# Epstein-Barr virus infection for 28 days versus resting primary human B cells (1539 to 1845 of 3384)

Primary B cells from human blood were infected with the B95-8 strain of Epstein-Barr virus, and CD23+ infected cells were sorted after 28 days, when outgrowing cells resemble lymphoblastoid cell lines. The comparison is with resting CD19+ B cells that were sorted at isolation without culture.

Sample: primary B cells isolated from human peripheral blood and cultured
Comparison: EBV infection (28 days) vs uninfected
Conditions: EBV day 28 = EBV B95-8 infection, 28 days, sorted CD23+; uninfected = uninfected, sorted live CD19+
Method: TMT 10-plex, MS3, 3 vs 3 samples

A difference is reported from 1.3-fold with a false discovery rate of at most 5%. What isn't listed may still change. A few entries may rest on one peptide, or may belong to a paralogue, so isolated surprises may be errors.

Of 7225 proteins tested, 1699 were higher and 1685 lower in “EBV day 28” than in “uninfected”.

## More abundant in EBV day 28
TMEM131L Transmembrane protein 131-like: 2.3x, 3/3 agree
SSBP3 Single-stranded DNA-binding protein 3: 2.3x, 3/3 agree
TUBB6 Tubulin beta-6 chain: 2.3x, 3/3 agree
LTV1 Protein LTV1 homolog: 2.3x, 3/3 agree
PTRH2 Peptidyl-tRNA hydrolase 2, mitochondrial: 2.3x, 3/3 agree
FAM98A Protein FAM98A: 2.3x, 3/3 agree
EHHADH Peroxisomal bifunctional enzyme: 2.3x, 3/3 agree
ZNG1A Zinc-regulated GTPase metalloprotein activator 1A: 2.3x, 3/3 agree
FAM118B Protein FAM118B: 2.3x, 2/2 agree
PSME3 Proteasome activator complex subunit 3: 2.3x, 3/3 agree
LIG1 DNA ligase 1: 2.3x, 3/3 agree
AK6 Adenylate kinase isoenzyme 6: 2.3x, 3/3 agree
FKBP7 Peptidyl-prolyl cis-trans isomerase FKBP7: 2.3x, 3/3 agree
TIMM8B Mitochondrial import inner membrane translocase subunit Tim8 B: 2.3x, 3/3 agree
NUDT15 Nucleotide triphosphate diphosphatase NUDT15: 2.3x, 2/2 agree
CCDC18 Coiled-coil domain-containing protein 18: 2.3x, 3/3 agree
TUBB2A Tubulin beta-2A chain: 2.3x, 3/3 agree
CALU Calumenin: 2.3x, 3/3 agree
MGAT2 Alpha-1,6-mannosyl-glycoprotein 2-beta-N-acetylglucosaminyltransferase: 2.3x, 3/3 agree
PARP4 Protein mono-ADP-ribosyltransferase PARP4: 2.3x, 3/3 agree
NT5DC1 5'-nucleotidase domain-containing protein 1: 2.3x, 3/3 agree
STAU1 Double-stranded RNA-binding protein Staufen homolog 1: 2.3x, 3/3 agree
GALNT7 N-acetylgalactosaminyltransferase 7: 2.3x, 3/3 agree
TBCE Tubulin-specific chaperone E: 2.3x, 3/3 agree
CAD Multifunctional protein CAD: 2.3x, 3/3 agree
NUFIP2 FMR1-interacting protein NUFIP2: 2.3x, 3/3 agree
UGDH UDP-glucose 6-dehydrogenase: 2.2x, 3/3 agree
SAMTOR S-adenosylmethionine sensor upstream of mTORC1: 2.2x, 2/2 agree
RAB13 Ras-related protein Rab-13: 2.2x, 3/3 agree
MFSD6 Major facilitator superfamily domain-containing protein 6: 2.2x, 3/3 agree
GOLM2 Protein GOLM2: 2.2x, 3/3 agree
SLC12A2 Solute carrier family 12 member 2: 2.2x, 3/3 agree
SPTLC1 Serine palmitoyltransferase 1: 2.2x, 3/3 agree
ACSL1 Long-chain-fatty-acid--CoA ligase 1: 2.2x, 3/3 agree
MTA3 Metastasis-associated protein MTA3: 2.2x, 3/3 agree
RANBP6 Ran-binding protein 6: 2.2x, 3/3 agree
CCDC51 Mitochondrial potassium channel: 2.2x, 3/3 agree
RB1 Retinoblastoma-associated protein: 2.2x, 3/3 agree
TTC17 Tetratricopeptide repeat protein 17: 2.2x, 3/3 agree
DYNC2LI1 Cytoplasmic dynein 2 light intermediate chain 1: 2.2x, 2/2 agree
LUZP1 Leucine zipper protein 1: 2.2x, 3/3 agree
NDUFAF1 Complex I intermediate-associated protein 30, mitochondrial: 2.2x, 3/3 agree
DNAAF5 Dynein axonemal assembly factor 5: 2.2x, 3/3 agree
TMEM131 Transmembrane protein 131: 2.2x, 3/3 agree
PPFIBP1 Liprin-beta-1: 2.2x, 3/3 agree
AMD1 S-adenosylmethionine decarboxylase proenzyme: 2.2x, 3/3 agree
HMGN5 High mobility group nucleosome-binding domain-containing protein 5: 2.2x, 3/3 agree
FHOD1 FH1/FH2 domain-containing protein 1: 2.2x, 3/3 agree
INPP4A Inositol polyphosphate-4-phosphatase type I A: 2.2x, 3/3 agree
POP1 Ribonucleases P/MRP protein subunit POP1: 2.2x, 3/3 agree
EHBP1 EH domain-binding protein 1: 2.2x, 3/3 agree
PDXDC1 Pyridoxal-dependent decarboxylase domain-containing protein 1: 2.2x, 3/3 agree
OCRL Inositol polyphosphate 5-phosphatase OCRL: 2.2x, 3/3 agree
UAP1 UDP-N-acetylhexosamine pyrophosphorylase: 2.2x, 3/3 agree
SNX19 Sorting nexin-19: 2.2x, 3/3 agree
HCCS Holocytochrome c-type synthase: 2.2x, 3/3 agree
PDCD2L Programmed cell death protein 2-like: 2.2x, 3/3 agree
NMRAL1 NmrA-like family domain-containing protein 1: 2.2x, 3/3 agree
MYO1D Unconventional myosin-Id: 2.2x, 3/3 agree
GTSF1 Gametocyte-specific factor 1: 2.2x, 2/2 agree
VAMP5 Vesicle-associated membrane protein 5: 2.2x, 2/2 agree
DAPK3 Death-associated protein kinase 3: 2.2x, 3/3 agree
AAGAB Alpha- and gamma-adaptin-binding protein p34: 2.2x, 3/3 agree
ECSIT Evolutionarily conserved signaling intermediate in Toll pathway, mitochondrial: 2.2x, 3/3 agree
MPZL1 Myelin protein zero-like protein 1: 2.2x, 3/3 agree
ERP44 Endoplasmic reticulum resident protein 44: 2.2x, 3/3 agree
NAMPT Nicotinamide phosphoribosyltransferase: 2.2x, 3/3 agree
NME2 Nucleoside diphosphate kinase B: 2.2x, 3/3 agree
TYW1 S-adenosyl-L-methionine-dependent tRNA 4-demethylwyosine synthase TYW1: 2.2x, 3/3 agree
ENG Endoglin: 2.2x, 3/3 agree
C18orf32 UPF0729 protein C18orf32: 2.2x, 3/3 agree
EMC10 ER membrane protein complex subunit 10: 2.2x, 3/3 agree
CACYBP Calcyclin-binding protein: 2.2x, 3/3 agree
KNOP1 Lysine-rich nucleolar protein 1: 2.2x, 3/3 agree
C1GALT1C1 C1GALT1-specific chaperone 1: 2.2x, 3/3 agree
IFIH1 Interferon-induced helicase C domain-containing protein 1: 2.1x, 3/3 agree
ZNF608 Zinc finger protein 608: 2.1x, 3/3 agree
UBALD2 UBA-like domain-containing protein 2: 2.1x, 3/3 agree
RABEPK Rab9 effector protein with kelch motifs: 2.1x, 3/3 agree
SRPRB Signal recognition particle receptor subunit beta: 2.1x, 3/3 agree
QPCTL Glutaminyl-peptide cyclotransferase-like protein: 2.1x, 2/2 agree
SLC12A4 Solute carrier family 12 member 4: 2.1x, 2/2 agree
SNAPC4 snRNA-activating protein complex subunit 4: 2.1x, 3/3 agree
CAMKK2 Calcium/calmodulin-dependent protein kinase kinase 2: 2.1x, 3/3 agree
TRABD TraB domain-containing protein: 2.1x, 3/3 agree
ERLIN1 Erlin-1: 2.1x, 3/3 agree
CDKAL1 Threonylcarbamoyladenosine tRNA methylthiotransferase: 2.1x, 3/3 agree
TTI2 TELO2-interacting protein 2: 2.1x, 3/3 agree
TIMM21 Mitochondrial import inner membrane translocase subunit Tim21: 2.1x, 3/3 agree
TRPV2 Transient receptor potential cation channel subfamily V member 2: 2.1x, 3/3 agree
ATP1B3 Sodium/potassium-transporting ATPase subunit beta-3: 2.1x, 3/3 agree
CAPRIN1 Caprin-1: 2.1x, 3/3 agree
SLX4IP Protein SLX4IP: 2.1x, 2/2 agree
DNAJB4 DnaJ homolog subfamily B member 4: 2.1x, 3/3 agree
IDE Insulin-degrading enzyme: 2.1x, 3/3 agree
COX17 Cytochrome c oxidase copper chaperone: 2.1x, 3/3 agree
LMAN1 Protein ERGIC-53: 2.1x, 3/3 agree
MMS22L Protein MMS22-like: 2.1x, 3/3 agree
CDT1 DNA replication factor Cdt1: 2.1x, 3/3 agree
SLAMF1 Signaling lymphocytic activation molecule: 2.1x, 3/3 agree
SEC23B Protein transport protein Sec23B: 2.1x, 3/3 agree
ATXN2 Ataxin-2: 2.1x, 3/3 agree
ARHGAP31 Rho GTPase-activating protein 31: 2.1x, 3/3 agree
MTERF3 Transcription termination factor 3, mitochondrial: 2.1x, 3/3 agree
TYW3 tRNA wybutosine-synthesizing protein 3 homolog: 2.1x, 2/2 agree
LGALS9 Galectin-9: 2.1x, 3/3 agree
TIGAR Fructose-2,6-bisphosphatase TIGAR: 2.1x, 3/3 agree
ZNF827 Zinc finger protein 827: 2.1x, 3/3 agree
HAX1 HCLS1-associated protein X-1: 2.1x, 3/3 agree
NSUN6 tRNA (cytosine(72)-C(5))-methyltransferase NSUN6: 2.1x, 3/3 agree
RIDA 2-iminobutanoate/2-iminopropanoate deaminase: 2.1x, 3/3 agree
RAD18 E3 ubiquitin-protein ligase RAD18: 2.1x, 3/3 agree
TBC1D2B TBC1 domain family member 2B: 2.1x, 3/3 agree
PCBD1 Pterin-4-alpha-carbinolamine dehydratase: 2.1x, 3/3 agree
TMCO3 Transmembrane and coiled-coil domain-containing protein 3: 2.1x, 2/2 agree
FAM111B Serine protease FAM111B: 2.1x, 3/3 agree
FTSJ1 tRNA (cytidine(32)/guanosine(34)-2'-O)-methyltransferase: 2.1x, 3/3 agree
AEBP2 Zinc finger protein AEBP2: 2.1x, 3/3 agree
GNPTAB N-acetylglucosamine-1-phosphotransferase subunits alpha/beta: 2.1x, 3/3 agree
CHSY1 Chondroitin sulfate synthase 1: 2.1x, 2/2 agree
EIF5B Eukaryotic translation initiation factor 5B: 2.1x, 3/3 agree
RANBP1 Ran-specific GTPase-activating protein: 2.1x, 3/3 agree
CANX Calnexin: 2.1x, 3/3 agree
EMC8 ER membrane protein complex subunit 8: 2.1x, 3/3 agree
AGPAT3 1-acyl-sn-glycerol-3-phosphate acyltransferase gamma: 2.1x, 3/3 agree
CHCHD1 Small ribosomal subunit protein mS37: 2.1x, 3/3 agree
PDZD8 PDZ domain-containing protein 8: 2.1x, 3/3 agree
MVP Major vault protein: 2.1x, 3/3 agree
UBE2G1 Ubiquitin-conjugating enzyme E2 G1: 2.1x, 3/3 agree
TRAF3 TNF receptor-associated factor 3: 2.1x, 3/3 agree
GLA Alpha-galactosidase A: 2.1x, 3/3 agree
C1GALT1 Glycoprotein-N-acetylgalactosamine 3-beta-galactosyltransferase 1: 2x, 3/3 agree
TOPBP1 DNA topoisomerase 2-binding protein 1: 2x, 3/3 agree
LARP4B La-related protein 4B: 2x, 3/3 agree
NAF1 H/ACA ribonucleoprotein complex non-core subunit NAF1: 2x, 2/2 agree
PELO Protein pelota homolog: 2x, 3/3 agree
DCTD Deoxycytidylate deaminase: 2x, 3/3 agree
SRM Spermidine synthase: 2x, 3/3 agree
ECPAS Proteasome adapter and scaffold protein ECM29: 2x, 3/3 agree
GOSR2 Golgi SNAP receptor complex member 2: 2x, 3/3 agree
ATXN7L3B Ataxin-7-like protein 3B: 2x, 3/3 agree
CASP3 Caspase-3: 2x, 3/3 agree
HOMER1 Homer protein homolog 1: 2x, 3/3 agree
SOAT1 Sterol O-acyltransferase 1: 2x, 3/3 agree
SRP19 Signal recognition particle 19 kDa protein: 2x, 3/3 agree
TUBB Tubulin beta chain: 2x, 3/3 agree
PIM2 Serine/threonine-protein kinase pim-2: 2x, 3/3 agree
FAM234A Protein FAM234A: 2x, 3/3 agree
NDUFAF4 NADH dehydrogenase [ubiquinone] 1 alpha subcomplex assembly factor 4: 2x, 3/3 agree
CLASP1 CLIP-associating protein 1: 2x, 3/3 agree
POLRMT DNA-directed RNA polymerase, mitochondrial: 2x, 3/3 agree
SSR4 Translocon-associated protein subunit delta: 2x, 3/3 agree
DNAJB11 DnaJ homolog subfamily B member 11: 2x, 3/3 agree
GOSR1 Golgi SNAP receptor complex member 1: 2x, 3/3 agree

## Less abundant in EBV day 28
RIT1 GTP-binding protein Rit1: 2x, 2/2 agree
SMARCC2 SWI/SNF complex subunit SMARCC2: 2x, 3/3 agree
POLB DNA polymerase beta: 2x, 3/3 agree
MLYCD Malonyl-CoA decarboxylase, mitochondrial: 2x, 3/3 agree
TAGLN2 Transgelin-2: 2x, 3/3 agree
RPRD1B Regulation of nuclear pre-mRNA domain-containing protein 1B: 2x, 3/3 agree
YY1 Transcriptional repressor protein YY1: 2x, 3/3 agree
TPM3 Tropomyosin alpha-3 chain: 2x, 3/3 agree
TSPYL1 Testis-specific Y-encoded-like protein 1: 2x, 3/3 agree
SENP7 Sentrin-specific protease 7: 2x, 3/3 agree
ARHGEF6 Rho guanine nucleotide exchange factor 6: 2x, 3/3 agree
KDM2B Lysine-specific demethylase 2B: 2x, 2/2 agree
CABIN1 Calcineurin-binding protein cabin-1: 2x, 3/3 agree
SPRYD4 SPRY domain-containing protein 4: 2x, 3/3 agree
MYL6 Myosin light polypeptide 6: 2x, 3/3 agree
OSBPL8 Oxysterol-binding protein-related protein 8: 2x, 3/3 agree
DAXX Death domain-associated protein 6: 2x, 3/3 agree
MTRFR Mitochondrial translation release factor in rescue: 2x, 2/2 agree
NUCKS1 Nuclear ubiquitous casein and cyclin-dependent kinase substrate 1: 2x, 3/3 agree
SMC5 Structural maintenance of chromosomes protein 5: 2x, 3/3 agree
SETD1A Histone-lysine N-methyltransferase SETD1A: 2x, 3/3 agree
NFYA Nuclear transcription factor Y subunit alpha: 2x, 3/3 agree
TMOD2 Tropomodulin-2: 2x, 3/3 agree
PIKFYVE 1-phosphatidylinositol 3-phosphate 5-kinase: 2x, 3/3 agree
ACAD8 Isobutyryl-CoA dehydrogenase, mitochondrial: 2x, 3/3 agree
ALDH16A1 Aldehyde dehydrogenase family 16 member A1: 2x, 3/3 agree
CEP162 Centrosomal protein of 162 kDa: 2x, 2/2 agree
ARK2N Protein ARK2N: 2x, 2/2 agree
VIM Vimentin: 2x, 3/3 agree
INO80 Chromatin-remodeling ATPase INO80: 2x, 3/3 agree
CCDC90B Coiled-coil domain-containing protein 90B, mitochondrial: 2x, 2/2 agree
CSTB Cystatin-B: 2x, 3/3 agree
CNN2 Calponin-2: 2x, 3/3 agree
CCDC71 Coiled-coil domain-containing protein 71: 2x, 3/3 agree
MSN Moesin: 2x, 3/3 agree
APRT Adenine phosphoribosyltransferase: 2x, 3/3 agree
CARD8 Caspase recruitment domain-containing protein 8: 2x, 3/3 agree
SYNE3 Nesprin-3: 1.9x, 3/3 agree
TCOF1 Treacle protein: 1.9x, 3/3 agree
MOB4 MOB-like protein phocein: 1.9x, 3/3 agree
ATRX Transcriptional regulator ATRX: 1.9x, 3/3 agree
WDR44 WD repeat-containing protein 44: 1.9x, 3/3 agree
CRTC2 CREB-regulated transcription coactivator 2: 1.9x, 3/3 agree
SNX29 Sorting nexin-29: 1.9x, 3/3 agree
NHERF1 Na(+)/H(+) exchange regulatory cofactor NHE-RF1: 1.9x, 3/3 agree
BTN3A3 Butyrophilin subfamily 3 member A3: 1.9x, 3/3 agree
CRBN Protein cereblon: 1.9x, 3/3 agree
NDUFAF6 NADH dehydrogenase (ubiquinone) complex I, assembly factor 6: 1.9x, 3/3 agree
BRD3 Bromodomain-containing protein 3: 1.9x, 3/3 agree
KDM2A Lysine-specific demethylase 2A: 1.9x, 3/3 agree
SLC25A46 Mitochondrial outer membrane protein SLC25A46: 1.9x, 3/3 agree
TANGO2 Transport and Golgi organization protein 2 homolog: 1.9x, 3/3 agree
MAP1S Microtubule-associated protein 1S: 1.9x, 3/3 agree
MPG DNA-3-methyladenine glycosylase: 1.9x, 3/3 agree
RMC1 Regulator of MON1-CCZ1 complex: 1.9x, 2/2 agree
ANKRD13A Ankyrin repeat domain-containing protein 13A: 1.9x, 3/3 agree
TLE5 TLE family member 5: 1.9x, 2/2 agree
H2AZ2 Histone H2A.V: 1.9x, 3/3 agree
USP11 Ubiquitin carboxyl-terminal hydrolase 11: 1.9x, 3/3 agree
TIMM8A Mitochondrial import inner membrane translocase subunit Tim8 A: 1.9x, 3/3 agree
BRPF1 Peregrin: 1.9x, 3/3 agree
SUDS3 Sin3 histone deacetylase corepressor complex component SDS3: 1.9x, 3/3 agree
ANGEL2 Protein angel homolog 2: 1.9x, 3/3 agree
FBXL4 F-box/LRR-repeat protein 4: 1.9x, 3/3 agree
FYTTD1 UAP56-interacting factor: 1.9x, 3/3 agree
HCLS1 Hematopoietic lineage cell-specific protein: 1.9x, 3/3 agree
ACBD7 Acyl-CoA-binding domain-containing protein 7: 1.9x, 2/2 agree
PRPF39 Pre-mRNA-processing factor 39: 1.9x, 3/3 agree
ECHS1 Enoyl-CoA hydratase, mitochondrial: 1.9x, 3/3 agree
NDUFC1 NADH dehydrogenase [ubiquinone] 1 subunit C1, mitochondrial: 1.9x, 3/3 agree
CEP250 Centrosome-associated protein CEP250: 1.9x, 3/3 agree
PRKCZ Protein kinase C zeta type: 1.9x, 3/3 agree
GANAB Neutral alpha-glucosidase AB: 1.9x, 3/3 agree
CCDC82 Coiled-coil domain-containing protein 82: 1.9x, 3/3 agree
SUCLG2 Succinate--CoA ligase [GDP-forming] subunit beta, mitochondrial: 1.9x, 3/3 agree
NCOR1 Nuclear receptor corepressor 1: 1.9x, 3/3 agree
NCK1 SH2/SH3 adapter protein NCK1: 1.9x, 3/3 agree
JAK1 Tyrosine-protein kinase JAK1: 1.9x, 3/3 agree
ATG4C Cysteine protease ATG4C: 1.9x, 3/3 agree
MAX Protein max: 1.9x, 3/3 agree
SUMO3 Small ubiquitin-related modifier 3: 1.9x, 3/3 agree
TFAM Transcription factor A, mitochondrial: 1.9x, 3/3 agree
MTMR3 Phosphatidylinositol-3,5-bisphosphate 3-phosphatase MTMR3: 1.9x, 3/3 agree
WASF2 Actin-binding protein WASF2: 1.9x, 3/3 agree
COQ7 NADPH-dependent 3-demethoxyubiquinone 3-hydroxylase, mitochondrial: 1.9x, 3/3 agree
DTNBP1 Dysbindin: 1.9x, 3/3 agree
RABEP2 Rab GTPase-binding effector protein 2: 1.9x, 3/3 agree
NAGK N-acetyl-D-glucosamine kinase: 1.9x, 3/3 agree
SMAP Small acidic protein: 1.9x, 3/3 agree
VPS8 Vacuolar protein sorting-associated protein 8 homolog: 1.9x, 3/3 agree
HCFC1 Host cell factor 1: 1.9x, 3/3 agree
EPC2 Enhancer of polycomb homolog 2: 1.9x, 3/3 agree
DTD1 D-aminoacyl-tRNA deacylase 1: 1.9x, 3/3 agree
GSTK1 Glutathione S-transferase kappa 1: 1.9x, 3/3 agree
TLR9 Toll-like receptor 9: 1.9x, 3/3 agree
ABHD10 Palmitoyl-protein thioesterase ABHD10, mitochondrial: 1.9x, 3/3 agree
MDH1 Malate dehydrogenase, cytoplasmic: 1.9x, 3/3 agree
IST1 IST1 homolog: 1.9x, 3/3 agree
ITSN2 Intersectin-2: 1.9x, 3/3 agree
VAV1 Proto-oncogene vav: 1.9x, 3/3 agree
KANSL1 KAT8 regulatory NSL complex subunit 1: 1.9x, 3/3 agree
ARPC1B Actin-related protein 2/3 complex subunit 1B: 1.9x, 3/3 agree
ITSN1 Intersectin-1: 1.9x, 3/3 agree
DEK Protein DEK: 1.9x, 3/3 agree
EZR Ezrin: 1.9x, 3/3 agree
PPIL3 Peptidyl-prolyl cis-trans isomerase-like 3: 1.9x, 3/3 agree
OPA1 Dynamin-like GTPase OPA1, mitochondrial: 1.9x, 3/3 agree
AKR7A2 Aflatoxin B1 aldehyde reductase member 2: 1.9x, 3/3 agree
WAS Actin nucleation-promoting factor WAS: 1.9x, 3/3 agree
RAB22A Ras-related protein Rab-22A: 1.9x, 3/3 agree
MNT Max-binding protein MNT: 1.9x, 3/3 agree
DPYSL2 Dihydropyrimidinase-related protein 2: 1.9x, 3/3 agree
ZBTB17 Zinc finger and BTB domain-containing protein 17: 1.9x, 3/3 agree
DNAJB1 DnaJ homolog subfamily B member 1: 1.9x, 3/3 agree
PIP4P1 Type 1 phosphatidylinositol 4,5-bisphosphate 4-phosphatase: 1.9x, 3/3 agree
DNAJB2 DnaJ homolog subfamily B member 2: 1.9x, 3/3 agree
ADPRS ADP-ribosylhydrolase ARH3: 1.9x, 3/3 agree
RFK Riboflavin kinase: 1.9x, 3/3 agree
SH3BP1 SH3 domain-binding protein 1: 1.9x, 3/3 agree
CWF19L2 CWF19-like protein 2: 1.9x, 3/3 agree
SIRT3 NAD-dependent protein deacetylase sirtuin-3, mitochondrial: 1.9x, 2/2 agree
RAB14 Ras-related protein Rab-14: 1.9x, 3/3 agree
DLGAP4 Disks large-associated protein 4: 1.9x, 3/3 agree
STK38 Serine/threonine-protein kinase 38: 1.9x, 3/3 agree
HK1 Hexokinase-1: 1.9x, 3/3 agree
ZC3H12A Endoribonuclease ZC3H12A: 1.9x, 3/3 agree
ERBIN Erbin: 1.9x, 3/3 agree
ARHGAP15 Rho GTPase-activating protein 15: 1.9x, 3/3 agree
ACTR3 Actin-related protein 3: 1.9x, 3/3 agree
NSD3 Histone-lysine N-methyltransferase NSD3: 1.9x, 3/3 agree
ICOSLG ICOS ligand: 1.9x, 3/3 agree
COMMD7 COMM domain-containing protein 7: 1.9x, 3/3 agree
SURF2 Surfeit locus protein 2: 1.9x, 3/3 agree
SCRN2 Secernin-2: 1.9x, 3/3 agree
RPS6KA1 Ribosomal protein S6 kinase alpha-1: 1.9x, 3/3 agree
FAM76B Protein FAM76B: 1.9x, 3/3 agree
G6PD Glucose-6-phosphate 1-dehydrogenase: 1.9x, 3/3 agree
RELA Transcription factor p65: 1.8x, 3/3 agree
ADD3 Gamma-adducin: 1.8x, 3/3 agree
FGFR1OP2 FGFR1 oncogene partner 2: 1.8x, 3/3 agree
SNU13 NHP2-like protein 1: 1.8x, 3/3 agree
EXOC6 Exocyst complex component 6: 1.8x, 3/3 agree
GATD1 Glutamine amidotransferase-like class 1 domain-containing protein 1: 1.8x, 3/3 agree
CCDC93 Coiled-coil domain-containing protein 93: 1.8x, 3/3 agree
TWF2 Twinfilin-2: 1.8x, 3/3 agree
STK4 Serine/threonine-protein kinase 4: 1.8x, 3/3 agree
SLC25A51 Mitochondrial nicotinamide adenine dinucleotide transporter SLC25A51: 1.8x, 3/3 agree
IGFN1 Immunoglobulin-like and fibronectin type III domain-containing protein 1: 1.8x, 3/3 agree
ARGLU1 Arginine and glutamate-rich protein 1: 1.8x, 3/3 agree
PRCP Lysosomal Pro-X carboxypeptidase: 1.8x, 3/3 agree
RNF41 E3 ubiquitin-protein ligase NRDP1: 1.8x, 2/2 agree
UTP23 rRNA-processing protein UTP23 homolog: 1.8x, 3/3 agree
LBR Delta(14)-sterol reductase LBR: 1.8x, 3/3 agree